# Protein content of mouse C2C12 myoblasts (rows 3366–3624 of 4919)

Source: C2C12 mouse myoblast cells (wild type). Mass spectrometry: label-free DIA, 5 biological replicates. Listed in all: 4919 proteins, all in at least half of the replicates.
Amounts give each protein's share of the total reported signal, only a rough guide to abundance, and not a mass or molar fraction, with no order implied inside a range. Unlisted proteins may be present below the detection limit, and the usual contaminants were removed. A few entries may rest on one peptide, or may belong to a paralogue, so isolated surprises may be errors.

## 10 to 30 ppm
gene,protein
Aatf,Protein AATF
Abcb6,ATP-binding cassette sub-family B member 6
Abitram,Protein Abitram
Acbd5,Acyl-CoA-binding domain-containing protein 5
Actb,"Actin, beta"
Add2,Beta-adducin
Afg2a,ATPase family gene 2 protein homolog A
Akap11,A kinase (PRKA) anchor protein 11
Akap13,A-kinase anchor protein 13
Amfr,E3 ubiquitin-protein ligase AMFR
Ankle2,Ankyrin repeat and LEM domain-containing protein 2
Ankrd52,Serine/threonine-protein phosphatase 6 regulatory ankyrin repeat subunit C
Ankzf1,tRNA endonuclease ANKZF1
Apol9b,Apolipoprotein L 9b
Arhgef18,Rho guanine nucleotide exchange factor 18
Arhgef5,Rho guanine nucleotide exchange factor 5
Armc1,Armadillo repeat-containing protein 1
Armt1,Damage-control phosphatase ARMT1
Arrb2,Beta-arrestin-2
Arsa,Arylsulfatase A
Atg4b,Cysteine protease ATG4B
Atp2b4,Plasma membrane calcium-transporting ATPase 4
Atxn3,Ataxin-3
B4galt1,"Beta-1,4-galactosyltransferase 1"
Bcs1l,Mitochondrial chaperone BCS1
Brat1,Integrator complex assembly factor BRAT1
Casp1,Caspase-1
Casp6,Caspase-6
Ccdc127,Coiled-coil domain-containing protein 127
Ccdc43,Coiled-coil domain-containing protein 43
Ccdc90b,"Coiled-coil domain-containing protein 90B, mitochondrial"
Ccna2,Cyclin-A2
Ccnyl1,Cyclin-Y-like protein 1
Cdc26,Anaphase-promoting complex subunit CDC26
Cdc42bpa,Serine/threonine-protein kinase MRCK alpha
Cdr2l,Cerebellar degeneration-related protein 2-like
Celf2,CUGBP Elav-like family member 2
Cggbp1,CGG triplet repeat-binding protein 1
Chaf1a,Chromatin assembly factor 1 subunit A
Chaf1b,Chromatin assembly factor 1 subunit B
Chchd4,Mitochondrial intermembrane space import and assembly protein 40
Chlsn,Cholesin
Ciao2a,Cytosolic iron-sulfur assembly component 2A
Cmss1,Protein CMSS1
Cnn1,Calponin-1
Coa6,Cytochrome c oxidase assembly factor 6 homolog
Col5a1,Collagen alpha-1(V) chain
Col5a2,Collagen alpha-2(V) chain
Cox20,"Cytochrome c oxidase assembly protein COX20, mitochondrial"
Csnk1e,Casein kinase I isoform epsilon
Ctdspl2,CTD small phosphatase-like protein 2
D030056L22Rik,Uncharacterized protein C9orf40 homolog
Daglb,Diacylglycerol lipase-beta
Dcaf5,DDB1- and CUL4-associated factor 5
Ddrgk1,DDRGK domain-containing protein 1
Ddx41,Probable ATP-dependent RNA helicase DDX41
Dgka,Diacylglycerol kinase alpha
Dhrs13,Dehydrogenase/reductase SDR family member 13
Dnajc21,DnaJ homolog subfamily C member 21
Dysf,Dysferlin
Eefsec,Selenocysteine-specific elongation factor
Efhd1,EF-hand domain-containing protein D1
Efr3a,Protein EFR3 homolog A
Eno1,Alpha-enolase
Eri1,3'-5' exoribonuclease 1
Exosc3,Exosome complex component RRP40
Exosc7,Exosome complex exonuclease RRP42
Fam3c,Protein FAM3C
Fastkd2,"FAST kinase domain-containing protein 2, mitochondrial"
Fbln2,Fibulin-2
Fkbp7,Peptidyl-prolyl cis-trans isomerase FKBP7
Frmd8,FERM domain-containing protein 8
Fundc2,FUN14 domain-containing protein 2
Gabpa,GA-binding protein alpha chain
Galnt10,Polypeptide N-acetylgalactosaminyltransferase 10
Gcdh,"Glutaryl-CoA dehydrogenase, mitochondrial"
Gchfr,GTP cyclohydrolase 1 feedback regulatory protein
Gfer,FAD-linked sulfhydryl oxidase ALR
Gfm2,"Ribosome-releasing factor 2, mitochondrial"
Gga3,ADP-ribosylation factor-binding protein GGA3
Ggact,Gamma-glutamylaminecyclotransferase
Ggcx,Vitamin K-dependent gamma-carboxylase
Gins2,DNA replication complex GINS protein PSF2
Gins3,DNA replication complex GINS protein PSF3
Glmn,Glomulin
Gm12185,Predicted gene 12185
Gnl2,Nucleolar GTP-binding protein 2
Golga3,Golgin subfamily A member 3
Gosr2,Golgi SNAP receptor complex member 2
Gtf3c3,"General transcription factor IIIC, polypeptide 3"
Gtf3c5,General transcription factor 3C polypeptide 5
Guk1,Guanylate kinase
Hars2,"Histidine--tRNA ligase, mitochondrial"
Heatr6,HEAT repeat-containing protein 6
Hip1r,Huntingtin-interacting protein 1-related protein
Htatip2,Protein HTATIP2
Ift22,Intraflagellar transport protein 22 homolog
Ift27,Intraflagellar transport protein 27 homolog
Igf2bp3,Insulin-like growth factor 2 mRNA-binding protein 3
Il6st,Interleukin-6 receptor subunit beta
Imp3,U3 small nucleolar ribonucleoprotein protein IMP3
Irak4,Interleukin-1 receptor-associated kinase 4
Itgb7,Integrin beta-7
Jph2,Junctophilin-2
Junb,Transcription factor JunB
Katnb1,Katanin p80 WD40 repeat-containing subunit B1
Kctd10,BTB/POZ domain-containing adapter for CUL3-mediated RhoA degradation protein 3
Kctd17,Potassium channel tetramerisation domain containing 17
Kiaa2013,Uncharacterized protein KIAA2013
Kirrel1,Kin of IRRE-like protein 1
Klhl22,Kelch-like protein 22
Knop1,Lysine-rich nucleolar protein 1
Lage3,EKC/KEOPS complex subunit Lage3
Lclat1,Lysocardiolipin acyltransferase 1
Lmf2,Lipase maturation factor 2
Lonp2,"Lon protease homolog 2, peroxisomal"
Maip1,"m-AAA protease-interacting protein 1, mitochondrial"
Manba,Beta-mannosidase
Mapk8,Mitogen-activated protein kinase 8
Mau2,MAU2 chromatid cohesion factor homolog
Meak7,MTOR-associated protein MEAK7
Med1,Mediator of RNA polymerase II transcription subunit 1
Med20,Mediator of RNA polymerase II transcription subunit 20
Med27,Mediator of RNA polymerase II transcription subunit 27
Mepce,7SK snRNA methylphosphate capping enzyme
Mettl21A,Protein N-lysine methyltransferase METTL21A
Mien1,Migration and invasion enhancer 1
Mkrn2,E3 ubiquitin-protein ligase makorin-2
Mlf2,Myeloid leukemia factor 2
Mocs2,Molybdopterin synthase sulfur carrier subunit
Mphosph10,U3 small nucleolar ribonucleoprotein protein MPP10
Mrpl27,Large ribosomal subunit protein bL27m
Mrpl32,Large ribosomal subunit protein bL32m
Mrpl42,Large ribosomal subunit protein mL42
Mrpl55,Large ribosomal subunit protein mL55
Mrps14,Small ribosomal subunit protein uS14m
Mrps18b,Small ribosomal subunit protein mS40
Mrps31,Small ribosomal subunit protein mS31
Mrrf,"Ribosome-recycling factor, mitochondrial"
Mrtfb,Myocardin-related transcription factor B
Mtif2,"Translation initiation factor IF-2, mitochondrial"
Mtmr3,"Phosphatidylinositol-3,5-bisphosphate 3-phosphatase MTMR3"
Mtpap,"Poly(A) RNA polymerase, mitochondrial"
Myo6,Unconventional myosin-VI
Naf1,H/ACA ribonucleoprotein complex non-core subunit NAF1
Naga,Alpha-N-acetylgalactosaminidase
Ncoa4,Nuclear receptor coactivator 4
Ndufa11,NADH dehydrogenase [ubiquinone] 1 alpha subcomplex subunit 11
Ndufab1,"Acyl carrier protein, mitochondrial"
Nelfb,Negative elongation factor B
Nemf,Ribosome quality control complex subunit NEMF
Ngdn,Neuroguidin
Nme3,Nucleoside diphosphate kinase 3
Noc4l,Nucleolar complex protein 4 homolog
Nol10,Nucleolar protein 10
Nol6,Nucleolar protein 6
Osbpl2,Oxysterol-binding protein-related protein 2
Pacs1,Phosphofurin acidic cluster sorting protein 1
Pclaf,PCNA-associated factor
Pcyox1l,Prenylcysteine oxidase 1-like
Pdcd2l,Programmed cell death protein 2-like
Pdxp,Chronophin
Phactr4,Phosphatase and actin regulator 4
Phf6,PHD finger protein 6
Pi4k2a,Phosphatidylinositol 4-kinase type 2-alpha
Pi4ka,Phosphatidylinositol 4-kinase alpha
Pigt,GPI-anchor transamidase component PIGT
Pip4k2c,Phosphatidylinositol 5-phosphate 4-kinase type-2 gamma
Pip4p1,"Type 1 phosphatidylinositol 4,5-bisphosphate 4-phosphatase"
Pithd1,PITH domain-containing protein 1
Pitpnm1,Membrane-associated phosphatidylinositol transfer protein 1
Plekhf1,Pleckstrin homology domain-containing family F member 1
Poglut3,Protein O-glucosyltransferase 3
Polr1d,DNA-directed RNA polymerases I and III subunit RPAC2
Pop4,Ribonuclease P protein subunit p29
Ppan,Suppressor of SWI4 1 homolog
Ppef1,Serine/threonine-protein phosphatase with EF-hands 1
Ppil2,RING-type E3 ubiquitin-protein ligase PPIL2
Ppm1f,Protein phosphatase 1F
Ppp1r10,Serine/threonine-protein phosphatase 1 regulatory subunit 10
Ppp1r8,Nuclear inhibitor of protein phosphatase 1
Ppp1r9b,Neurabin-2
Ppp3cb,Serine/threonine-protein phosphatase 2B catalytic subunit beta isoform
Ppt2,Lysosomal thioesterase PPT2
Prkcd,Protein kinase C delta type
Ptgr2,Prostaglandin reductase 2
Ptpn2,Tyrosine-protein phosphatase non-receptor type 2
Ptrh1,Probable peptidyl-tRNA hydrolase
Pus10,tRNA pseudouridine synthase Pus10
Q9D7E4,UPF0449 protein C19orf25 homolog
Qrsl1,"Glutamyl-tRNA(Gln) amidotransferase subunit A, mitochondrial"
Qtrt1,Queuine tRNA-ribosyltransferase catalytic subunit 1
Rab27b,Ras-related protein Rab-27B
Ranbp10,Ran-binding protein 10
Rbm24/Rbm38,RNA-binding protein 24
Rbm27,RNA-binding protein 27
Rbm5,RNA-binding protein 5
Rdh13,Retinol dehydrogenase 13
Retreg3,Reticulophagy regulator 3
Rps6kb1,Ribosomal protein S6 kinase beta-1
Rrp7a,Ribosomal RNA-processing protein 7 homolog A
Rtkn,Rhotekin
Rwdd4,RWD domain-containing protein 4
Samd4b,Sterile alpha motif domain containing 4B
Sav1,Protein salvador homolog 1
Sbf1,Myotubularin-related protein 5
Serhl,Serine hydrolase-like protein
Serpinb8,Serpin B8
Serpine1,Plasminogen activator inhibitor 1
Sidt2,SID1 transmembrane family member 2
Slc25a30,Kidney mitochondrial carrier protein 1
Slc6a9,Sodium- and chloride-dependent glycine transporter 1
Slc7a1,High affinity cationic amino acid transporter 1
Smap2,Stromal membrane-associated protein 2
Smg6,Telomerase-binding protein EST1A
Smndc1,Survival of motor neuron-related-splicing factor 30
Smpdl3b,Acid sphingomyelinase-like phosphodiesterase 3b
Smyd2,N-lysine methyltransferase SMYD2
Snapin,SNARE-associated protein Snapin
Snta1,"Syntrophin, acidic 1"
Spag5,Sperm-associated antigen 5
Spns1,Protein spinster homolog 1
Sppl2a,Signal peptide peptidase-like 2A
Stambpl1,AMSH-like protease
Surf2,Surfeit locus protein 2
Syne1,Nesprin-1
Szrd1,SUZ RNA-binding domain-containing
Tbc1d10b,TBC1 domain family member 10B
Tbc1d23,TBC1 domain family member 23
Tbcel,Tubulin-specific chaperone cofactor E-like protein
Ten1,CST complex subunit TEN1
Thoc5,THO complex subunit 5 homolog
Timm22,Mitochondrial import inner membrane translocase subunit Tim22
Tkfc,Triokinase/FMN cyclase
Tm4sf1,Transmembrane 4 L6 family member 1
Tmed1,Transmembrane emp24 domain-containing protein 1
Trappc8,Trafficking protein particle complex 8
Trmt10c,tRNA methyltransferase 10 homolog C
Tstd3,Thiosulfate sulfurtransferase/rhodanese-like domain-containing protein 3
Tubal3,Tubulin alpha chain-like 3
Tubgcp3,Gamma-tubulin complex component 3
Ubap1,Ubiquitin-associated protein 1
Urgcp,Up-regulator of cell proliferation
Usp24,Ubiquitin carboxyl-terminal hydrolase 24
Usp40,Ubiquitin carboxyl-terminal hydrolase 40
Usp8,Ubiquitin carboxyl-terminal hydrolase 8
Vps26c,Vacuolar protein sorting-associated protein 26C
Vps33a,Vacuolar protein sorting-associated protein 33A
Vps33b,Vacuolar protein sorting-associated protein 33B
Wasf1,Actin-binding protein WASF1
Wdr48,WD repeat-containing protein 48
Wdr74,WD repeat-containing protein 74
Wipf1,WAS/WASL-interacting protein family member 1
Wiz,Widely-interspaced zinc finger motifs
Ypel5,Protein yippee-like 5
Yrdc,Threonylcarbamoyl-AMP synthase
Znf385a,Zinc finger protein 385A
Znf593,Zinc finger protein 593
Znhit3,Zinc finger HIT domain-containing protein 3